Title: PHB – Prohibitin, Canis lupus

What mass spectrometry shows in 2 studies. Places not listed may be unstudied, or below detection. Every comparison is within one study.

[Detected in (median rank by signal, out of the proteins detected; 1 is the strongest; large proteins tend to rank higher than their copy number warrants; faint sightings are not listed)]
mammary tumor — no. 190 of 2000 (1 study)

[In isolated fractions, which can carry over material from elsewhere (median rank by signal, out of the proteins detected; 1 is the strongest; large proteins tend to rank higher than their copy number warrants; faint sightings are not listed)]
cecum, mucus — no. 300 of 2700 (1 study)
distal colon, mucus — no. 390 of 3600 (1 study)
proximal colon, mucus — no. 410 of 3200 (1 study)
ileum, mucus — no. 420 of 3100 (1 study)
jejunum, mucus — no. 440 of 3500 (1 study)
duodenum, mucus — no. 440 of 3300 (1 study)